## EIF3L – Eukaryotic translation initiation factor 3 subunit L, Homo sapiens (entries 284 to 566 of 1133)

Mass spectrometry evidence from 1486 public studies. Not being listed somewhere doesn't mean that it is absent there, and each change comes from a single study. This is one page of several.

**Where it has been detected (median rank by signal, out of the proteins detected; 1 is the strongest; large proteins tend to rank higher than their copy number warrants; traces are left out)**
* T24 cells; rank 550 of 4400 (4 studies, 300 to 820)
* P12-ICHIKAWA cells; rank 480 of 3300 (1 study)
* 22Rv1 cells; rank 590 of 5100 (9 studies, middle half 520 to 1000)
* RPTEC/TERT1 cells; rank 480 of 3300 (2 studies, 420 to 550)
* renal proximal tubular epithelial cells; rank 730 of 7500 (1 study)
* peripheral blood leukemia cells; rank 630 of 5600 (3 studies, 600 to 670)
* SW1463 cells; rank 780 of 8600 (1 study)
* retinal pigment epithelium; rank 710 of 7100 (1 study)
* LN-229 cells; rank 380 of 2000 (2 studies, 240 to 510)
* H4 cells; rank 600 of 5100 (1 study)
* LM3 cells; rank 620 of 5300 (1 study)
* RC-K8 cells; rank 750 of 7800 (1 study)
* cultured breast cell line; rank 710 of 6900 (1 study)
* SUIT-2.028 cells; rank 360 of 1700 (1 study)
* DLD-1 cells; rank 560 of 4200 (8 studies, middle half 420 to 640)
* monocytes (Homo sapiens with Zika virus); rank 460 of 2800 (1 study)
* synovial fibroblasts; rank 660 of 6000 (1 study)
* AML cells; rank 660 of 5800 (4 studies, 490 to 1100)
* pericytes; rank 700 of 6500 (1 study)
* UPMM3 cells; rank 490 of 3200 (1 study)
* leukemic stem/progenitor cells; rank 770 of 7800 (1 study)
* KARPAS-45 cells; rank 500 of 3400 (1 study)
* MDA-MB-415 cells; rank 560 of 4000 (1 study)
* iPSC-derived podocytes; rank 510 of 3400 (1 study)
* skeletal muscle myotubes; rank 520 of 3400 (2 studies, 380 to 650)
* SU-DIPGXIII cells; rank 450 of 2600 (1 study)
* LPS141 cells; rank 720 of 6600 (1 study)
* UPMM2 cells; rank 490 of 3000 (1 study)
* RD cells (Homo sapiens with Enterovirus A71); rank 460 of 2600 (1 study)
* T cells; rank 550 of 3700 (7 studies, 320 to 800)
* articular chondrocytes; rank 770 of 7200 (1 study)
* trophectoderm stem cells; rank 490 of 3000 (1 study)
* HSB-2 cells; rank 520 of 3300 (1 study)
* induced regulatory T cells; rank 530 of 3500 (1 study)
* H1792 cells; rank 490 of 2900 (1 study)
* PC-3 and PC-3M cells; rank 460 of 2600 (1 study)
* Ewing sarcoma cells; rank 770 of 7300 (1 study)
* limbal epithelial stem cells; rank 580 of 4100 (1 study)
* BE(2)-C cells; rank 670 of 5400 (2 studies, 450 to 890)
* enteroids; rank 720 of 6300 (1 study)
* LS174T cells; rank 630 of 4700 (2 studies, 350 to 900)
* cerebral organoids; rank 690 of 5700 (8 studies, middle half 540 to 820)
* LN-18 cells; rank 430 of 2300 (1 study)
* OMM2.5 cells; rank 530 of 3400 (1 study)
* Huh7 cells; rank 760 of 6900 (13 studies, middle half 570 to 890)
* MIA PaCa-2 cells; rank 660 of 5100 (13 studies, middle half 440 to 760)
* Calu-3 cells; rank 790 of 7400 (2 studies, 710 to 880)
* KBM-7 cells; rank 800 of 7500 (1 study)
* iPSC-derived dopaminergic neurons; rank 870 of 8800 (1 study)
* OCI-Ly1 cells; rank 830 of 7900 (1 study)
* neural progenitor cells; rank 750 of 6500 (4 studies, 610 to 1000)
* reticulocytes; rank 320 of 1200 (1 study)
* HBEC3-KT cells; rank 640 of 4600 (1 study)
* 786-O cells; rank 380 of 1600 (3 studies, 170 to 520)
* T47D cells; rank 610 of 4300 (8 studies, middle half 500 to 760)
* fibroblasts; rank 710 of 5700 (6 studies, 330 to 1200)
* iris; rank 500 of 2800 (1 study)
* pancreas; rank 560 of 3600 (6 studies, 400 to 1300)
* telencephalic organoids; rank 730 of 5900 (1 study)
* SCaBER cells; rank 700 of 5400 (1 study)
* mobilized peripheral blood CD34+ cells; rank 860 of 8300 (1 study)
* VCaP cells; rank 750 of 6300 (2 studies, 510 to 1000)
* PNT1A cells; rank 690 of 5300 (1 study)
* SUP-T1 cells; rank 500 of 2700 (2 studies, 460 to 530)
* WM-266-4 cells; rank 480 of 2500 (1 study)
* SK-N-BE(2)-C cells; rank 660 of 4700 (1 study)
* testis; rank 600 of 3900 (2 studies, 380 to 810)
* Caco-2 cells; rank 670 of 4900 (6 studies, 430 to 1500)
* bone marrow plasma cells; rank 680 of 4900 (2 studies, 420 to 940)
* myoblasts (Homo sapiens with Zika virus); rank 550 of 3300 (1 study)
* liver spheroids; rank 740 of 5900 (1 study)
* microglia; rank 820 of 7200 (1 study)
* C1R cells; rank 460 of 2200 (1 study)
* THP-1 cells; rank 650 of 4400 (20 studies, middle half 550 to 820)
* NCI-H23 cells; rank 720 of 5400 (2 studies, 610 to 830)
* OE33 cells; rank 660 of 4600 (2 studies, 440 to 880)
* low-density neutrophils; rank 560 of 3200 (1 study)
* cultured adipocytes; rank 760 of 6000 (1 study)
* DKFZ-BT40 cells; rank 740 of 5600 (1 study)
* K562 cells; rank 750 of 5900 (24 studies, middle half 500 to 950)
* Flp-In T-REx 293 cells; rank 900 of 8300 (1 study)
* menstrual blood-derived mesenchymal stem cells; rank 350 of 1300 (1 study)
* iPSC-derived retinal pigment epithelium; rank 860 of 7600 (1 study)
* skin-derived mast cells; rank 630 of 4100 (1 study)
* SiHa cells (Homo sapiens with Human papillomavirus type 16); rank 620 of 3900 (1 study)
* MO3.13 cells; rank 440 of 2000 (3 studies, 300 to 790)
* THP-1 macrophages; rank 680 of 4800 (9 studies, middle half 530 to 780)
* podocytes; rank 510 of 2700 (2 studies, 480 to 550)
* CD34+ hematopoietic stem/progenitor cells; rank 830 of 7000 (1 study)
* A431/CCKBR cells; rank 590 of 3500 (1 study)
* Huh7 cells (Homo sapiens with Severe acute respiratory syndrome coronavirus 2); rank 770 of 5900 (2 studies, 420 to 1100)
* double-positive cells; rank 760 of 5800 (1 study)
* pancreatic duct-like organoids; rank 720 of 5200 (2 studies, 600 to 840)
* SK-HEP-1 cells; rank 600 of 3600 (1 study)
* Hs 766T cells; rank 490 of 2400 (2 studies, 450 to 530)
* neural stem cells; rank 920 of 8400 (2 studies, 790 to 1000)
* ECRF24 cells; rank 580 of 3300 (1 study)
* H1299 cells; rank 860 of 7300 (3 studies, 710 to 1100)
* bronchial epithelial cells; rank 610 of 3700 (3 studies, 600 to 660)
* LNCaP-abl cells; rank 440 of 1900 (1 study)
* lung tumor; rank 700 of 4700 (5 studies, 580 to 1200)
* HGEK-16 gingival keratinocytes (Homo sapiens with Aggregatibacter aphrophilus with Aggregatibacter actinomycetemcomitans); rank 580 of 3300 (1 study)
* epidermis of skin equivalent; rank 610 of 3700 (1 study)
* CD8+ CAR-T cells; rank 810 of 6400 (1 study)
* HFF-1 cells; rank 700 of 4700 (4 studies, 440 to 1200)
* iPSC-derived endothelial cells; rank 840 of 6700 (1 study)
* SCC61 cells; rank 590 of 3300 (1 study)
* HUVEC; rank 800 of 6000 (7 studies, 300 to 1100)
* JSQ-3 cells; rank 580 of 3300 (1 study)
* aortic endothelial cells; rank 800 of 6100 (2 studies, 520 to 1100)
* RT-112 cells; rank 520 of 2600 (2 studies, 150 to 890)
* acute myeloid leukemia cells; rank 680 of 4300 (1 study)
* QBI-293 cells; rank 870 of 7000 (1 study)
* prostate cancer organoids; rank 880 of 7100 (1 study)
* NCM460 cells; rank 380 of 1300 (1 study)
* HGEK-16 gingival keratinocytes (Homo sapiens with Aggregatibacter actinomycetemcomitans); rank 600 of 3300 (1 study)
* coronary artery smooth muscle cells; rank 630 of 3600 (2 studies, 610 to 650)
* SK-N-SH cells (Homo sapiens with Japanese encephalitis virus); rank 590 of 3200 (1 study)
* AC16 cells (Homo sapiens with Severe acute respiratory syndrome coronavirus 2); rank 690 of 4400 (1 study)
* PL45 cells; rank 520 of 2500 (1 study)
* WI-38 cells; rank 530 of 2500 (1 study)
* HCC1937 cells; rank 670 of 4100 (1 study)
* neurons; rank 800 of 5800 (1 study)
* pheochromocytoma cells; rank 640 of 3600 (1 study)
* gingival crevicular fluid (Homo sapiens with microbial community); rank 530 of 2500 (1 study)
* SUIT-2 cells; rank 510 of 2300 (2 studies, 460 to 560)
* pancreatic islets; rank 730 of 4700 (3 studies, 550 to 920)
* BT-549 cells; rank 820 of 5900 (4 studies, 450 to 1300)
* RCC4 cells; rank 860 of 6300 (1 study)
* 2102Ep cells; rank 610 of 3200 (1 study)
* A2780 cells; rank 850 of 6100 (4 studies, 650 to 1100)
* SK-N-SH cells (Homo sapiens with West Nile virus); rank 620 of 3200 (1 study)
* brain endothelial cells; rank 1000 of 8500 (1 study)
* iPSC-derived cortical neurons; rank 810 of 5500 (2 studies, 710 to 910)
* HGEK-16 gingival keratinocytes (Homo sapiens with Aggregatibacter aphrophilus); rank 630 of 3300 (1 study)
* 143B cells; rank 740 of 4500 (1 study)
* CD4+ T cells; rank 790 of 5200 (4 studies, 150 to 1700)
* HSMM-C3 cells; rank 710 of 4100 (1 study)
* Huh7 xenograft tumor (Homo sapiens with Mus musculus); rank 740 of 4400 (1 study)
* A549 cells (Homo sapiens with Severe acute respiratory syndrome coronavirus 2); rank 710 of 4100 (4 studies, 200 to 1100)
* HGEK-16 gingival keratinocytes; rank 620 of 3100 (1 study)
* pancreatic cancer cells; rank 880 of 6300 (3 studies, 570 to 940)
* T-ALL cells; rank 770 of 4800 (2 studies, 760 to 780)
* 3D bone model; rank 640 of 3300 (1 study)
* BxPC-3 cells; rank 640 of 3300 (3 studies, 560 to 660)
* iPSC-derived cardiomyocyte differentiation culture; rank 740 of 4400 (1 study)
* SK-MEL-239 cells; rank 770 of 4700 (1 study)
* MCF10A cells; rank 660 of 3400 (11 studies, middle half 510 to 850)
* BT-20 cells; rank 870 of 6000 (2 studies, 850 to 900)
* MCF7 cells; rank 730 of 4200 (36 studies, middle half 530 to 910)
* exocrine pancreas; rank 860 of 5800 (2 studies, 760 to 960)
* DAOY cells; rank 870 of 5900 (2 studies, 530 to 1200)
* MKL-1 cells (Homo sapiens with Merkel cell polyomavirus); rank 710 of 3900 (1 study)
* HPAC cells; rank 560 of 2400 (3 studies, 320 to 640)
* HT-29 cells; rank 960 of 7100 (6 studies, 420 to 1100)
* OPM-2 cells; rank 1000 of 8100 (1 study)
* EA.hy926 cells; rank 1000 of 7900 (2 studies, 660 to 1400)
* DKFZ-BT66 cells; rank 860 of 5700 (1 study)
* iPSC-derived cardiomyocytes; rank 780 of 4600 (8 studies, middle half 700 to 890)
* WaGa cells (Homo sapiens with Merkel cell polyomavirus); rank 740 of 4200 (1 study)
* chronic lymphocytic leukemia cells; rank 710 of 3800 (3 studies, 400 to 810)
* astrocytes; rank 730 of 4000 (3 studies, 500 to 860)
* SK-N-SH cells; rank 670 of 3300 (1 study)
* JJN-3 cells; rank 1100 of 8400 (1 study)
* cancer cell lines; rank 970 of 6900 (2 studies, 300 to 1600)
* ventricular zone; rank 590 of 2600 (1 study)
* NCI-H929 cells; rank 1100 of 8500 (1 study)
* MUTZ-3 cells; rank 760 of 4200 (1 study)
* Caki-1 cells; rank 550 of 2200 (3 studies, 440 to 690)
* SK-N-SH cells (Homo sapiens with Severe acute respiratory syndrome coronavirus 2); rank 800 of 4600 (1 study)
* HMEC-1 cells; rank 680 of 3300 (1 study)
* embryoid bodies; rank 1000 of 7200 (1 study)
* JHOC-5 cells; rank 980 of 6900 (2 studies, 870 to 1100)
* HepG2 cells; rank 910 of 5800 (21 studies, middle half 520 to 1100)
* EGI-1 cells; rank 900 of 5800 (1 study)
* C-33 A cells; rank 440 of 1400 (1 study)
* regulatory T cells; rank 660 of 3100 (1 study)
* bone marrow leukemic blasts; rank 550 of 2200 (1 study)
* craniopharyngioma; rank 720 of 3600 (1 study)
* thymus; rank 660 of 3100 (1 study)
* prostate cancer cells; rank 1100 of 8400 (2 studies)
* nasal mucosa; rank 760 of 4000 (1 study)
* HFE145 cells; rank 590 of 2400 (1 study)
* cardiac endothelial cells; rank 1100 of 8400 (1 study)
* BT12 cells; rank 580 of 2400 (1 study)
* oral squamous cell carcinoma tissue; rank 500 of 1700 (1 study)
* pelvis; rank 890 of 5400 (1 study)
* MM.1S cells; rank 910 of 5600 (8 studies, middle half 680 to 1100)
* HPAF-II cells; rank 630 of 2700 (3 studies, 470 to 680)
* NT2 cells; rank 950 of 6100 (2 studies, 710 to 1200)
* colorectal cancer organoids; rank 830 of 4600 (4 studies, 370 to 1100)
* ES-2 cells; rank 850 of 4800 (1 study)
* kidney endothelial cells; rank 1100 of 8500 (1 study)
* foreskin fibroblasts; rank 670 of 3000 (3 studies, 480 to 850)
* pancreatic tumor epithelium; rank 700 of 3200 (1 study)
* AGS cells; rank 900 of 5300 (3 studies, 820 to 1000)
* pancreatic tumor; rank 880 of 5100 (4 studies, 760 to 1000)
* CD3+ T cells; rank 690 of 3100 (1 study)
* iPSC-derived microglia; rank 990 of 6500 (3 studies, 540 to 1200)
* neural stem cell spheroids; rank 640 of 2600 (1 study)
* HFF-1 cells (Homo sapiens with Monkeypox virus); rank 680 of 3000 (1 study)
* honeycomb cyst airway; rank 740 of 3500 (1 study)
* lung endothelial cells; rank 1100 of 8500 (1 study)
* SQ20B cells; rank 710 of 3200 (1 study)
* nasal epithelium ALI culture (Homo sapiens with Severe acute respiratory syndrome coronavirus 2); rank 820 of 4300 (1 study)
* hCMEC/D3 cells; rank 920 of 5500 (2 studies, 770 to 1100)
* breast tumor; rank 800 of 4100 (7 studies, 500 to 1700)
* HaCaT cells; rank 630 of 2500 (9 studies, middle half 380 to 930)
* LP-1 cells; rank 1100 of 8100 (1 study)
* iPSC-derived cardioids; rank 850 of 4600 (1 study)
* neuroblastoma cells; rank 660 of 2700 (2 studies, 290 to 1000)
* HD-MB03 cells; rank 840 of 4300 (2 studies, 710 to 960)
* UMRC-2 cells; rank 620 of 2400 (1 study)
* HPDE cells; rank 640 of 2500 (1 study)
* dermal fibroblasts; rank 930 of 5300 (10 studies, middle half 560 to 1200)
* tumor; rank 1000 of 6200 (1 study)
* pluripotent stem cell-derived neurons; rank 810 of 4100 (1 study)
* midbrain organoids; rank 840 of 4400 (2 studies, 550 to 1100)
* KMS-34 cells; rank 870 of 4700 (1 study)
* blood outgrowth endothelial cells; rank 1200 of 8300 (1 study)
* paraganglioma; rank 750 of 3500 (1 study)
* stem cell-derived cardiomyocyte aggregates; rank 810 of 4000 (1 study)
* liver endothelial cells; rank 1200 of 8400 (1 study)
* pericytes (Homo sapiens with Human immunodeficiency virus 1 with Severe acute respiratory syndrome coronavirus 2); rank 1000 of 6500 (1 study)
* HFE cells; rank 530 of 1700 (1 study)
* gingival fibroblasts (Homo sapiens with Human alphaherpesvirus 1); rank 930 of 5200 (1 study)
* CFPAC-1 cells; rank 610 of 2200 (2 studies, 520 to 700)
* endothelial colony forming cells; rank 1200 of 8300 (1 study)
* BEAS-2B cells; rank 650 of 2500 (3 studies, 600 to 1100)
* nasal epithelium ALI culture; rank 850 of 4300 (1 study)
* HBLAK cells; rank 640 of 2400 (1 study)
* skin organoid epidermis; rank 1100 of 7100 (1 study)
* ascending colon; rank 620 of 2300 (1 study)
* naive B cells; rank 750 of 3300 (2 studies, 540 to 960)
* intermediate monocytes; rank 840 of 4100 (1 study)
* RPMI-8226 cells; rank 920 of 4900 (3 studies, 900 to 950)
* conventional CD4+ T cells; rank 720 of 3000 (1 study)
* SNU-387 cells; rank 1100 of 6300 (2 studies, 1000 to 1100)
* exocrine pancreas parenchyma; rank 660 of 2500 (1 study)
* peripheral blood leukocytes; rank 850 of 4100 (1 study)
* anterior lens capsule; rank 980 of 5500 (1 study)
* fibroblasts (Homo sapiens with Murine respirovirus); rank 1100 of 7300 (1 study)
* myospheres; rank 660 of 2500 (1 study)
* cortical plate; rank 680 of 2600 (1 study)
* umbilical vein endothelial cells; rank 860 of 4100 (6 studies, 410 to 1500)
* skin fibroblasts; rank 860 of 4100 (9 studies, middle half 620 to 1000)
* medulloblastoma tumor; rank 1200 of 8300 (1 study)
* HFF cells infected with parasites (Toxoplasma gondii with Homo sapiens); rank 860 of 4000 (1 study)
* skull; rank 880 of 4200 (2 studies, 730 to 1000)
* neuroepithelial stem cells; rank 770 of 3200 (1 study)
* cardiac fibroblasts; rank 770 of 3200 (2 studies, 630 to 910)
* BT-474 cells; rank 1000 of 5800 (4 studies, 850 to 1300)
* Capan-2 cells; rank 670 of 2400 (3 studies, 590 to 700)
* colon goblet cells; rank 1100 of 6800 (1 study)
* HK-2 cells (Homo sapiens with Severe acute respiratory syndrome coronavirus 2); rank 900 of 4300 (1 study)
* SEM cells; rank 1200 of 8100 (1 study)
* MKN cells; rank 650 of 2200 (1 study)
* bone marrow mesenchymal stromal cells; rank 960 of 4800 (2 studies, 720 to 1200)
* glioblastoma stem cells; rank 740 of 2900 (2 studies, 470 to 1000)
* H226 cells; rank 770 of 3100 (1 study)
* jejunal enteroids; rank 1100 of 6700 (1 study)
* colon; rank 910 of 4300 (8 studies, middle half 720 to 1300)
* pleura; rank 1000 of 5500 (1 study)
* OVCAR-3 cells; rank 1300 of 8700 (2 studies, 910 to 1700)
* BJ fibroblasts; rank 690 of 2500 (1 study)
* monocytes; rank 750 of 2900 (4 studies, 450 to 1400)
* astrocytes (Homo sapiens with Severe acute respiratory syndrome coronavirus 2); rank 1000 of 5600 (1 study)
* brown adipocytes; rank 770 of 3100 (1 study)
* type 2 skeletal muscle fibers; rank 610 of 1900 (1 study)
* vertebra; rank 1100 of 5700 (1 study)
* RH36 cells; rank 910 of 4300 (1 study)
* hTERT-BJ-5ta fibroblasts; rank 680 of 2300 (1 study)
* H441 cells; rank 1200 of 7600 (3 studies, 1000 to 1500)
* umbilical cord blood; rank 660 of 2200 (1 study)
* astrocytes (Homo sapiens with Human immunodeficiency virus 1 with Severe acute respiratory syndrome coronavirus 2); rank 1000 of 5600 (1 study)
* intestinal organoids; rank 490 of 1200 (2 studies, 290 to 680)
* medulloblastoma; rank 1200 of 7700 (2 studies, 1200 to 1300)
* epidermis; rank 640 of 2100 (4 studies, 540 to 730)
* colon organoids; rank 820 of 3300 (3 studies, 420 to 1100)
* valve interstitial cells; rank 1200 of 7600 (1 study)
* ovarian carcinoma; rank 940 of 4400 (1 study)
* prostate tumor xenograft; rank 550 of 1500 (1 study)
* Merkel cell carcinoma xenograft tumor (Homo sapiens with Mus musculus); rank 1500 of 11000 (1 study)